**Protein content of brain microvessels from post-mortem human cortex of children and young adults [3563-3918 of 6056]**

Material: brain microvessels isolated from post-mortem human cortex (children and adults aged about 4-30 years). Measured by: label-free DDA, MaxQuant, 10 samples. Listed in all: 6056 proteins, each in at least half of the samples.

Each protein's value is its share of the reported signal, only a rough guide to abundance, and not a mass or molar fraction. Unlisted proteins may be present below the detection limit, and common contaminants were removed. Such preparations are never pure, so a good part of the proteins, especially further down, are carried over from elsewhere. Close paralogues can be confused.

3563. GCLM [5.4 ppm]
3564. FERRY3 [5.4 ppm, found in 9 of 10, annotated in: cytoplasm and early endosome]
3565. GYG1 [5.4 ppm, found in 9 of 10, annotated in: cytoplasm and nucleus]
3566. RAB30 [5.4 ppm, annotated in: membrane and Golgi]
3567. RTN4RL2 [5.4 ppm, annotated in: cell membrane and membrane raft]
3568. CSTF3 [5.4 ppm, annotated in: nucleus]
3569. PGAP1 [5.3 ppm, annotated in: endoplasmic reticulum]
3570. GABRA1 [5.3 ppm, annotated in: postsynaptic cell membrane and cell membrane]
3571. GRM2 [5.3 ppm, annotated in: cell membrane and synapse]
3572. MSH6 [5.3 ppm, annotated in: nucleus and chromosome]
3573. OSBP [5.3 ppm, annotated in: cytoplasm and cytosol]
3574. DDX55 [5.3 ppm, found in 9 of 10, annotated in: nucleus and nucleoplasm]
3575. VIRMA [5.3 ppm, annotated in: nucleus and nucleoplasm]
3576. LGI1 [5.3 ppm, found in 9 of 10, annotated in: secreted and synapse]
3577. LARS2 [5.3 ppm, annotated in: mitochondrion]
3578. ERCC5 [5.3 ppm, found in 9 of 10, annotated in: nucleus and chromosome]
3579. MTCL3 [5.3 ppm, found in 9 of 10, annotated in: membrane]
3580. AXL [5.3 ppm, found in 9 of 10, annotated in: cell membrane]
3581. PARD3 [5.3 ppm, annotated in: cytoplasm and endomembrane system]
3582. YTHDC1 [5.3 ppm, found in 8 of 10, annotated in: nucleus]
3583. WDR77 [5.3 ppm, found in 9 of 10, annotated in: nucleus and cytoplasm]
3584. MAN2A2 [5.3 ppm, found in 9 of 10, annotated in: Golgi]
3585. TRIM36 [5.3 ppm, annotated in: cytoplasm and cytoplasmic vesicle]
3586. NUDT11/NUDT10 [5.3 ppm, found in 6 of 10, annotated in: cytoplasm]
3587. HMG20A [5.3 ppm, found in 9 of 10, annotated in: nucleus]
3588. LRRC14B [5.3 ppm, found in 5 of 10]
3589. CDC23 [5.3 ppm]
3590. ARID1B [5.2 ppm, found in 9 of 10, annotated in: nucleus]
3591. PRODH [5.2 ppm, found in 9 of 10, annotated in: mitochondrion]
3592. FAM3C [5.2 ppm, found in 9 of 10, annotated in: secreted and cytoplasmic vesicle]
3593. IL6ST [5.2 ppm, found in 9 of 10, annotated in: cell membrane and secreted]
3594. RABEP1 [5.2 ppm, annotated in: cytoplasm and early endosome]
3595. RGS7BP [5.2 ppm, annotated in: nucleus and cytoplasm]
3596. MEGF8 [5.2 ppm, found in 7 of 10, annotated in: membrane]
3597. FAM171A2 [5.2 ppm, annotated in: membrane]
3598. MAST4 [5.2 ppm, found in 9 of 10, annotated in: cytoplasm]
3599. NXN [5.2 ppm, annotated in: cytoplasm and cytosol]
3600. SRSF11 [5.2 ppm, found in 7 of 10, annotated in: nucleus]
3601. TREX1 [5.2 ppm, found in 9 of 10, annotated in: nucleus and cytoplasm]
3602. GABBR1 [5.2 ppm, found in 9 of 10, annotated in: cell membrane and postsynaptic cell membrane]
3603. PTPN11 [5.2 ppm, annotated in: cytoplasm and nucleus]
3604. NTRK2 [5.2 ppm, found in 8 of 10, annotated in: cell membrane and endosome membrane]
3605. LRCH1 [5.2 ppm, annotated in: cytoplasm]
3606. NELFCD [5.2 ppm, annotated in: nucleus]
3607. OSBP2 [5.2 ppm, annotated in: membrane and cytoplasmic vesicle]
3608. SPG7 [5.2 ppm, annotated in: mitochondrion]
3609. RNMT [5.2 ppm, annotated in: nucleus]
3610. ASH2L [5.2 ppm, annotated in: nucleus]
3611. TXNRD2 [5.2 ppm, annotated in: mitochondrion]
3612. UBL4A [5.1 ppm, found in 9 of 10, annotated in: cytoplasm and cytosol]
3613. RSBN1L [5.1 ppm, found in 6 of 10, annotated in: nucleus]
3614. ANKRD35 [5.1 ppm, found in 8 of 10]
3615. COMTD1 [5.1 ppm, annotated in: membrane]
3616. IFT27 [5.1 ppm, found in 8 of 10, annotated in: cell projection and cilium]
3617. RTL8C/RTL8B/RTL8A [5.1 ppm]
3618. CUL1 [5.1 ppm]
3619. GYPC [5.1 ppm, found in 7 of 10, annotated in: cell membrane]
3620. POLDIP3 [5.1 ppm, found in 9 of 10, annotated in: nucleus and cytoplasm]
3621. HIBADH [5.1 ppm, found in 9 of 10, annotated in: mitochondrion]
3622. PHF6 [5.1 ppm, annotated in: nucleus and nucleolus]
3623. USP10 [5.1 ppm, annotated in: cytoplasm and nucleus]
3624. ATE1 [5.1 ppm, found in 7 of 10, annotated in: nucleus and cytoplasm]
3625. BRD4 [5.1 ppm, annotated in: nucleus and chromosome]
3626. ECI1 [5.1 ppm, found in 8 of 10, annotated in: mitochondrion]
3627. MGMT [5.1 ppm, found in 8 of 10, annotated in: nucleus]
3628. USP24 [5.1 ppm]
3629. MPDZ [5.1 ppm, found in 8 of 10, annotated in: cell membrane and apical cell membrane]
3630. ERBIN [5.1 ppm, found in 9 of 10, annotated in: cell junction and hemidesmosome]
3631. MEF2D [5.1 ppm, annotated in: nucleus]
3632. PRXL2B [5.1 ppm, found in 8 of 10, annotated in: cytoplasm and cytosol]
3633. CIT [5.1 ppm, found in 8 of 10, annotated in: cytoplasm]
3634. CCDC22 [5 ppm, annotated in: endosome and cytoplasm]
3635. CYLD [5 ppm, annotated in: cytoplasm and perinuclear region]
3636. MRAS [5 ppm, annotated in: cell membrane]
3637. CD320 [5 ppm, found in 9 of 10, annotated in: cell membrane]
3638. PPIL1 [5 ppm, found in 8 of 10, annotated in: nucleus]
3639. CYP7B1 [5 ppm, annotated in: endoplasmic reticulum and microsome membrane]
3640. PRKD1 [5 ppm, annotated in: cytoplasm and cell membrane]
3641. ATF7IP [5 ppm, found in 7 of 10, annotated in: nucleus]
3642. UBA5 [5 ppm, annotated in: cytoplasm and nucleus]
3643. LSM8 [5 ppm, annotated in: nucleus]
3644. PRPF3 [5 ppm, annotated in: nucleus]
3645. ALDH1A1 [5 ppm, found in 8 of 10, annotated in: cytoplasm and cytosol]
3646. LRCH3 [5 ppm, found in 9 of 10, annotated in: cytoplasm]
3647. HECTD1 [5 ppm]
3648. PNPLA8 [5 ppm, found in 9 of 10, annotated in: endoplasmic reticulum and mitochondrion]
3649. PBRM1 [5 ppm, annotated in: nucleus]
3650. SLC39A8 [5 ppm, found in 9 of 10, annotated in: cell membrane and lysosome]
3651. CYRIB [5 ppm, annotated in: membrane and mitochondrion]
3652. METRN [4.9 ppm, annotated in: secreted]
3653. FAM171A1 [4.9 ppm, found in 9 of 10, annotated in: cell membrane]
3654. SPTLC2 [4.9 ppm, found in 9 of 10, annotated in: endoplasmic reticulum]
3655. AUH [4.9 ppm, annotated in: mitochondrion]
3656. ABCA2 [4.9 ppm, annotated in: endosome membrane and lysosome]
3657. DIABLO [4.9 ppm, annotated in: mitochondrion and cytoplasm]
3658. PTGFRN [4.9 ppm, found in 9 of 10, annotated in: endoplasmic reticulum and Golgi]
3659. CLIC3 [4.9 ppm, found in 7 of 10, annotated in: nucleus and membrane]
3660. SYT15/SYT15B [4.9 ppm, found in 9 of 10, annotated in: cell membrane]
3661. LRCH4 [4.9 ppm, annotated in: cell membrane]
3662. DDX21 [4.9 ppm, found in 9 of 10, annotated in: nucleus and nucleolus]
3663. EOGT [4.9 ppm, annotated in: endoplasmic reticulum]
3664. ERG28 [4.9 ppm, annotated in: endoplasmic reticulum]
3665. WTIP [4.9 ppm, annotated in: cell junction and adherens junction]
3666. CIC [4.9 ppm, found in 8 of 10, annotated in: nucleus]
3667. GPC5 [4.9 ppm, annotated in: cell membrane and secreted]
3668. P3H1 [4.9 ppm, annotated in: endoplasmic reticulum and secreted]
3669. CTNNBL1 [4.9 ppm, annotated in: nucleus and cytoplasm]
3670. USP12 [4.9 ppm, found in 9 of 10, annotated in: nucleus and cytoplasm]
3671. CSNK1E [4.9 ppm, annotated in: cytoplasm and nucleus]
3672. ZC3H7B [4.9 ppm, annotated in: nucleus]
3673. SHROOM4 [4.9 ppm, found in 9 of 10, annotated in: cytoplasm and cytoskeleton]
3674. PKN1 [4.9 ppm, annotated in: cytoplasm and nucleus]
3675. CHL1 [4.9 ppm, annotated in: cell membrane and secreted]
3676. VPS41 [4.9 ppm, annotated in: endosome membrane and late endosome membrane]
3677. PDXDC1 [4.9 ppm]
3678. LYPLAL1 [4.9 ppm, annotated in: cytoplasm and cytosol]
3679. ARL6IP6 [4.9 ppm, annotated in: nucleus]
3680. KIDINS220 [4.9 ppm, annotated in: membrane and late endosome]
3681. ORMDL1/ORMDL2 [4.9 ppm, annotated in: endoplasmic reticulum]
3682. ADNP [4.9 ppm, found in 9 of 10, annotated in: nucleus and chromosome]
3683. TBC1D2B [4.9 ppm, annotated in: early endosome]
3684. RNF214 [4.9 ppm, found in 9 of 10]
3685. UNC13A [4.9 ppm, annotated in: cytoplasm and cell membrane]
3686. RPA3 [4.9 ppm, annotated in: nucleus]
3687. IGBP1 [4.9 ppm, annotated in: cytoplasm]
3688. KLHL22 [4.9 ppm, found in 9 of 10, annotated in: cytoplasm and cytosol]
3689. CADPS2 [4.9 ppm, annotated in: cytoplasmic vesicle membrane and synapse]
3690. RRAD [4.9 ppm, annotated in: cell membrane]
3691. HPRT1 [4.8 ppm, annotated in: cytoplasm]
3692. HDGFL2 [4.8 ppm, annotated in: nucleus and cytoplasm]
3693. BCL2L13 [4.8 ppm, found in 9 of 10, annotated in: mitochondrion and nucleus]
3694. PLCG2 [4.8 ppm, found in 8 of 10, annotated in: membrane raft]
3695. TMCO1 [4.8 ppm, annotated in: endoplasmic reticulum and Golgi]
3696. PHAF1 [4.8 ppm, annotated in: cytoplasm and preautophagosomal structure]
3697. COX7A2L [4.8 ppm, found in 9 of 10, annotated in: mitochondrion]
3698. ADAM23 [4.8 ppm, found in 9 of 10, annotated in: cell membrane and secreted]
3699. FAAH [4.8 ppm, annotated in: endomembrane system and cytoplasm]
3700. ACOT1/ACOT2 [4.8 ppm, found in 9 of 10, annotated in: cytoplasm and cytosol]
3701. GATD1 [4.8 ppm, annotated in: secreted and early endosome]
3702. CLCN3 [4.8 ppm, found in 9 of 10, annotated in: early endosome membrane and late endosome membrane]
3703. KIAA2013 [4.8 ppm, annotated in: membrane]
3704. MYDGF [4.8 ppm, found in 7 of 10, annotated in: secreted and endoplasmic reticulum]
3705. HERC4 [4.8 ppm, found in 9 of 10, annotated in: cytoplasm and cytosol]
3706. RRM2B [4.8 ppm, found in 8 of 10, annotated in: cytoplasm and nucleus]
3707. PDAP1 [4.8 ppm]
3708. LPGAT1 [4.8 ppm, annotated in: endoplasmic reticulum]
3709. PDGFB [4.8 ppm, found in 6 of 10, annotated in: secreted]
3710. SUPT6H [4.8 ppm, found in 9 of 10, annotated in: nucleus]
3711. LRRC41 [4.8 ppm]
3712. RAB8A [4.8 ppm, found in 8 of 10, annotated in: cell membrane and Golgi]
3713. ANKRD44 [4.8 ppm]
3714. CLPTM1L [4.8 ppm, annotated in: endoplasmic reticulum]
3715. ARHGAP10 [4.8 ppm, annotated in: cytoplasm and perinuclear region]
3716. HEATR1 [4.7 ppm, annotated in: nucleus and nucleolus]
3717. MFAP1 [4.7 ppm, found in 9 of 10, annotated in: nucleus]
3718. SHFL [4.7 ppm, found in 8 of 10, annotated in: cytoplasm and nucleus]
3719. MAP3K5 [4.7 ppm, annotated in: cytoplasm and endoplasmic reticulum]
3720. UNC93B1 [4.7 ppm, found in 9 of 10, annotated in: endoplasmic reticulum and endosome]
3721. BTN2A1 [4.7 ppm, annotated in: membrane]
3722. UBL5 [4.7 ppm, found in 8 of 10, annotated in: cytoplasm and nucleus]
3723. NUTF2 [4.7 ppm, found in 9 of 10, annotated in: cytoplasm and cytosol]
3724. MRPL39 [4.7 ppm, annotated in: mitochondrion]
3725. UQCC1 [4.7 ppm, annotated in: mitochondrion and cytoplasmic vesicle]
3726. RPS6KA4 [4.7 ppm, found in 9 of 10, annotated in: nucleus]
3727. GUSB [4.7 ppm, annotated in: lysosome]
3728. BCL2 [4.7 ppm, found in 9 of 10, annotated in: mitochondrion and nucleus]
3729. C1orf198 [4.7 ppm, annotated in: cytoplasm]
3730. AZU1 [4.7 ppm, found in 6 of 10, annotated in: cytoplasmic granule membrane]
3731. POGZ [4.7 ppm, found in 9 of 10, annotated in: nucleus and chromosome]
3732. EVL [4.7 ppm, annotated in: cytoplasm and cytoskeleton]
3733. ABCA6 [4.7 ppm, found in 9 of 10, annotated in: Golgi]
3734. NUDT19 [4.7 ppm, annotated in: peroxisome]
3735. TXNIP [4.7 ppm, annotated in: cytoplasm and nucleus]
3736. USP11 [4.7 ppm, found in 5 of 10, annotated in: nucleus and cytoplasm]
3737. FKBP11 [4.7 ppm, found in 9 of 10, annotated in: membrane]
3738. ARID1A [4.7 ppm, found in 8 of 10, annotated in: nucleus]
3739. MAST3 [4.7 ppm, annotated in: cytoplasm]
3740. ADAM17 [4.6 ppm, annotated in: cell membrane]
3741. ASTN1 [4.6 ppm, annotated in: cell membrane and perikaryon]
3742. DIPK2A [4.6 ppm, annotated in: cytoplasmic vesicle and copi-coated vesicle]
3743. WWP1 [4.6 ppm, annotated in: cytoplasm and cell membrane]
3744. AKR1B1 [4.6 ppm, annotated in: cytoplasm]
3745. ARHGEF40 [4.6 ppm, annotated in: cytoplasm]
3746. BBS1 [4.6 ppm, annotated in: cell projection and cilium membrane]
3747. NPTX1 [4.6 ppm, annotated in: secreted and cytoplasmic vesicle]
3748. EIF2B3 [4.6 ppm, found in 9 of 10, annotated in: cytoplasm and cytosol]
3749. ABRAXAS2 [4.6 ppm, annotated in: cytoplasm and nucleus]
3750. C1QTNF7 [4.6 ppm, found in 8 of 10, annotated in: secreted]
3751. ZC3H18 [4.6 ppm, annotated in: nucleus]
3752. TRAPPC11 [4.6 ppm, annotated in: Golgi]
3753. RHBDD2 [4.6 ppm, annotated in: Golgi]
3754. COMMD2 [4.6 ppm, annotated in: cytoplasm]
3755. COQ9 [4.6 ppm, annotated in: mitochondrion]
3756. PTPRN [4.6 ppm, annotated in: membrane and cytoplasmic vesicle]
3757. SLC40A1 [4.6 ppm, found in 9 of 10, annotated in: cell membrane and basolateral cell membrane]
3758. PITPNM2 [4.6 ppm, annotated in: endomembrane system]
3759. BCKDHA [4.6 ppm, annotated in: mitochondrion]
3760. CPNE7 [4.6 ppm, found in 9 of 10, annotated in: cytoplasm and nucleus]
3761. NUDT4 [4.5 ppm, found in 7 of 10, annotated in: cytoplasm]
3762. SLC39A7 [4.5 ppm, annotated in: endoplasmic reticulum and Golgi]
3763. EIPR1 [4.5 ppm, found in 9 of 10, annotated in: Golgi]
3764. ALG12 [4.5 ppm, found in 9 of 10, annotated in: endoplasmic reticulum]
3765. IGF1R [4.5 ppm, annotated in: cell membrane]
3766. TMEM231 [4.5 ppm, found in 9 of 10, annotated in: cell projection and cilium membrane]
3767. CYBA [4.5 ppm, found in 7 of 10, annotated in: cell membrane]
3768. CPNE4 [4.5 ppm]
3769. ANKRD13A [4.5 ppm, annotated in: cell membrane and late endosome]
3770. CPXM2 [4.5 ppm, found in 7 of 10, annotated in: secreted]
3771. BMP2K [4.5 ppm, found in 9 of 10, annotated in: nucleus]
3772. HSPA13 [4.5 ppm, annotated in: microsome and endoplasmic reticulum]
3773. CXXC1 [4.5 ppm, annotated in: nucleus]
3774. FABP3 [4.5 ppm, annotated in: cytoplasm]
3775. CAMLG [4.5 ppm, found in 9 of 10, annotated in: endoplasmic reticulum]
3776. SIRT5 [4.5 ppm, found in 9 of 10, annotated in: mitochondrion and cytoplasm]
3777. ITPRIP [4.5 ppm, annotated in: cell membrane and nucleus]
3778. BIRC6 [4.5 ppm, annotated in: Golgi and endosome]
3779. TRERF1 [4.5 ppm, found in 9 of 10, annotated in: nucleus]
3780. PIK3R2 [4.5 ppm]
3781. SLC9A9 [4.5 ppm, found in 9 of 10, annotated in: late endosome membrane and early endosome membrane]
3782. SELENOS [4.5 ppm, found in 9 of 10, annotated in: endoplasmic reticulum and cytoplasm]
3783. EIF4E [4.5 ppm, found in 8 of 10, annotated in: cytoplasm and p-body]
3784. MT-CYB [4.5 ppm, annotated in: mitochondrion]
3785. COPS7A [4.5 ppm, annotated in: cytoplasm and nucleus]
3786. MRPL23 [4.5 ppm, found in 8 of 10, annotated in: mitochondrion]
3787. CNOT2 [4.5 ppm, found in 9 of 10, annotated in: cytoplasm and nucleus]
3788. PEX3 [4.5 ppm, found in 9 of 10, annotated in: peroxisome]
3789. PEX14 [4.5 ppm, found in 9 of 10, annotated in: peroxisome]
3790. EMC6 [4.5 ppm, found in 8 of 10, annotated in: endoplasmic reticulum]
3791. KCNMA1 [4.5 ppm]
3792. ARHGAP26 [4.5 ppm, annotated in: endosome membrane and cytoplasm]
3793. MAP4K3 [4.4 ppm]
3794. XRN1 [4.4 ppm, annotated in: cytoplasm]
3795. SEC11C [4.4 ppm, found in 9 of 10, annotated in: endoplasmic reticulum]
3796. LIPE [4.4 ppm, found in 8 of 10, annotated in: cell membrane and membrane]
3797. RINT1 [4.4 ppm, annotated in: cytoplasm and endoplasmic reticulum]
3798. TBL3 [4.4 ppm, annotated in: nucleus and nucleolus]
3799. LGALSL [4.4 ppm]
3800. CRYZ [4.4 ppm, found in 9 of 10, annotated in: cytoplasm]
3801. PPP2R2D [4.4 ppm, annotated in: cytoplasm]
3802. TPST2 [4.4 ppm, annotated in: Golgi]
3803. MMP9 [4.4 ppm, found in 8 of 10, annotated in: secreted and extracellular space]
3804. PFDN1 [4.4 ppm, found in 9 of 10]
3805. ADH5 [4.4 ppm, found in 8 of 10, annotated in: cytoplasm]
3806. PPP4R3A [4.4 ppm, annotated in: cytoplasm and cytoskeleton]
3807. FHIP1B [4.4 ppm]
3808. CLVS2 [4.4 ppm, annotated in: Golgi and cytoplasmic vesicle]
3809. EIF4E2 [4.4 ppm, found in 9 of 10, annotated in: cytoplasm and p-body]
3810. MRPL43 [4.4 ppm, found in 9 of 10, annotated in: mitochondrion]
3811. JAGN1 [4.4 ppm, found in 7 of 10, annotated in: endoplasmic reticulum]
3812. COQ6 [4.4 ppm, annotated in: mitochondrion and Golgi]
3813. TRAPPC6B [4.4 ppm, annotated in: Golgi and endoplasmic reticulum]
3814. PTK7 [4.4 ppm, found in 9 of 10, annotated in: membrane and cell junction]
3815. RBPMS [4.3 ppm, annotated in: nucleus and cytoplasm]
3816. TRAPPC3 [4.3 ppm, found in 8 of 10, annotated in: Golgi and endoplasmic reticulum]
3817. SLC2A13 [4.3 ppm, found in 8 of 10, annotated in: cell membrane]
3818. TPPP3 [4.3 ppm, annotated in: cytoplasm and cytoskeleton]
3819. TMEM38B [4.3 ppm, found in 9 of 10, annotated in: endoplasmic reticulum]
3820. PHF2 [4.3 ppm, found in 9 of 10, annotated in: nucleus and nucleolus]
3821. NDRG3 [4.3 ppm, found in 7 of 10]
3822. GLRX5 [4.3 ppm, found in 8 of 10, annotated in: mitochondrion]
3823. MCM3AP [4.3 ppm, annotated in: nucleus and nuclear pore complex]
3824. DAAM1 [4.3 ppm, annotated in: cytoplasm and cytoskeleton]
3825. ALDH18A1 [4.3 ppm, annotated in: mitochondrion]
3826. KIF1A [4.3 ppm, annotated in: cytoplasm and cytoskeleton]
3827. UBAC2 [4.3 ppm, found in 9 of 10, annotated in: endoplasmic reticulum]
3828. FAM241B [4.3 ppm, annotated in: membrane]
3829. SH3PXD2A [4.3 ppm, found in 9 of 10, annotated in: cytoplasm and cell projection]
3830. TIMM9 [4.3 ppm, found in 8 of 10, annotated in: mitochondrion]
3831. ABCB8 [4.3 ppm, found in 9 of 10, annotated in: mitochondrion]
3832. PI4K2A [4.3 ppm, annotated in: Golgi and membrane raft]
3833. ARMCX3 [4.3 ppm, annotated in: mitochondrion and cytoplasm]
3834. CNPY3 [4.3 ppm, found in 7 of 10, annotated in: endoplasmic reticulum]
3835. RALYL [4.3 ppm, found in 8 of 10]
3836. MTMR1 [4.3 ppm, found in 9 of 10, annotated in: cell membrane and cytoplasm]
3837. TXNL1 [4.3 ppm, found in 8 of 10, annotated in: cytoplasm and nucleus]
3838. MTMR10 [4.3 ppm, found in 8 of 10]
3839. MTMR9 [4.3 ppm, found in 9 of 10, annotated in: cytoplasm and cell projection]
3840. DCHS1 [4.2 ppm, annotated in: cell membrane]
3841. ABCB10 [4.2 ppm, annotated in: mitochondrion]
3842. MMRN1 [4.2 ppm, annotated in: secreted]
3843. IFI35 [4.2 ppm, found in 9 of 10, annotated in: cytoplasm and nucleus]
3844. PCDHGC3 [4.2 ppm, found in 8 of 10, annotated in: cell membrane]
3845. PTBP2 [4.2 ppm, found in 9 of 10, annotated in: nucleus]
3846. UBP1 [4.2 ppm, annotated in: nucleus]
3847. LAS1L [4.2 ppm, annotated in: nucleus and nucleolus]
3848. TEX2 [4.2 ppm, found in 9 of 10, annotated in: endoplasmic reticulum and nucleus]
3849. MTPN [4.2 ppm, found in 9 of 10, annotated in: cytoplasm and nucleus]
3850. TTPAL [4.2 ppm]
3851. WDR43 [4.2 ppm, found in 9 of 10, annotated in: nucleus and nucleolus]
3852. SNX21 [4.2 ppm, annotated in: cytoplasmic vesicle membrane and early endosome membrane]
3853. SEMA3G [4.2 ppm, annotated in: secreted]
3854. LILRB5 [4.2 ppm, annotated in: membrane]
3855. CYP51A1 [4.2 ppm, annotated in: endoplasmic reticulum and microsome membrane]
3856. MYO9B [4.2 ppm, annotated in: cytoplasm and cell cortex]
3857. BNIP2 [4.2 ppm, annotated in: cytoplasm and perinuclear region]
3858. MAN2A1 [4.2 ppm, found in 9 of 10, annotated in: Golgi]
3859. CERS1 [4.2 ppm, found in 8 of 10, annotated in: endoplasmic reticulum]
3860. SNCG [4.2 ppm, found in 7 of 10, annotated in: cytoplasm and perinuclear region]
3861. TSPAN7 [4.2 ppm, annotated in: membrane]
3862. BLTP1 [4.2 ppm, found in 9 of 10, annotated in: cell membrane and endoplasmic reticulum]
3863. TMEM167A [4.1 ppm, annotated in: Golgi]
3864. BLTP2 [4.1 ppm, found in 9 of 10, annotated in: cell membrane and endoplasmic reticulum]
3865. RGS3 [4.1 ppm, found in 7 of 10, annotated in: cytoplasm and nucleus]
3866. PTPRN2 [4.1 ppm, annotated in: cytoplasmic vesicle and secretory vesicle membrane]
3867. NRF1 [4.1 ppm, annotated in: nucleus]
3868. RBM15B [4.1 ppm, found in 9 of 10, annotated in: nucleus and nucleoplasm]
3869. MPHOSPH8 [4.1 ppm, found in 9 of 10, annotated in: nucleus and chromosome]
3870. CD5L [4.1 ppm, found in 7 of 10, annotated in: secreted and cytoplasm]
3871. ITIH4 [4.1 ppm, found in 7 of 10, annotated in: secreted]
3872. MRPL17 [4.1 ppm, found in 9 of 10, annotated in: mitochondrion]
3873. SLC30A10 [4.1 ppm, found in 9 of 10, annotated in: cell membrane and Golgi]
3874. RFC5 [4.1 ppm, found in 9 of 10, annotated in: nucleus]
3875. MVK [4.1 ppm, annotated in: cytoplasm and peroxisome]
3876. MBD1 [4.1 ppm, annotated in: nucleus and chromosome]
3877. NCBP3 [4.1 ppm, found in 7 of 10, annotated in: nucleus and cytoplasm]
3878. NHP2 [4.1 ppm, found in 9 of 10, annotated in: nucleus and nucleolus]
3879. PCNT [4.1 ppm, annotated in: cytoplasm and cytoskeleton]
3880. ADCY5 [4.1 ppm, annotated in: cell membrane and cell projection]
3881. GET4 [4.1 ppm, found in 9 of 10, annotated in: cytoplasm and cytosol]
3882. TPBG [4.1 ppm, found in 9 of 10, annotated in: cell membrane]
3883. LSM3 [4.1 ppm, annotated in: nucleus]
3884. AFG2A [4.1 ppm, annotated in: cytoplasm and mitochondrion]
3885. DHRS4 [4.1 ppm, annotated in: peroxisome and nucleus]
3886. EMID1 [4.1 ppm, found in 7 of 10, annotated in: secreted and extracellular space]
3887. ERCC2 [4.1 ppm, annotated in: nucleus and cytoplasm]
3888. NUB1 [4.1 ppm, found in 8 of 10, annotated in: nucleus]
3889. TP53BP2 [4 ppm, found in 9 of 10, annotated in: cytoplasm and perinuclear region]
3890. PTGR3 [4 ppm, annotated in: peroxisome]
3891. UBE2Q1 [4 ppm, annotated in: nucleus and cell projection]
3892. RCBTB2 [4 ppm, found in 8 of 10, annotated in: cytoplasmic vesicle and secretory vesicle]
3893. PLCE1 [4 ppm, annotated in: cytoplasm and cytosol]
3894. PRKCH [4 ppm, annotated in: cytoplasm]
3895. AJM1 [4 ppm, annotated in: apical cell membrane and cell projection]
3896. VPS26C [4 ppm, annotated in: endosome]
3897. CCNY [4 ppm, annotated in: cell membrane and nucleus]
3898. TBC1D22A [4 ppm, found in 9 of 10]
3899. DOCK10 [4 ppm, annotated in: nucleus and cytoplasm]
3900. ITM2C [4 ppm, annotated in: lysosome and cell membrane]
3901. MTSS1 [4 ppm, found in 9 of 10, annotated in: cytoplasm and cytoskeleton]
3902. SLC25A10 [4 ppm, found in 8 of 10, annotated in: mitochondrion]
3903. ATP8A2 [4 ppm, found in 7 of 10, annotated in: membrane and Golgi]
3904. ATPAF1 [4 ppm, annotated in: mitochondrion]
3905. SHISA7 [4 ppm, found in 9 of 10, annotated in: postsynaptic density membrane]
3906. RICTOR [4 ppm, annotated in: cell membrane and endoplasmic reticulum]
3907. PGS1 [4 ppm, annotated in: mitochondrion]
3908. LDAH [4 ppm, annotated in: lipid droplet and endoplasmic reticulum]
3909. BAK1 [4 ppm, found in 9 of 10, annotated in: mitochondrion]
3910. COPS5 [4 ppm, annotated in: cytoplasm and cytosol]
3911. PSAT1 [4 ppm]
3912. PSMB3 [4 ppm, found in 9 of 10, annotated in: cytoplasm and nucleus]
3913. BECN1 [4 ppm, annotated in: cytoplasm and Golgi]
3914. DDAH2 [4 ppm, found in 9 of 10, annotated in: cytoplasm and mitochondrion]
3915. RFC3 [4 ppm, found in 9 of 10, annotated in: nucleus]
3916. PPIL2 [4 ppm, found in 6 of 10, annotated in: nucleus]
3917. ASMTL [4 ppm, found in 9 of 10]
3918. CACYBP [4 ppm, annotated in: nucleus and cytoplasm]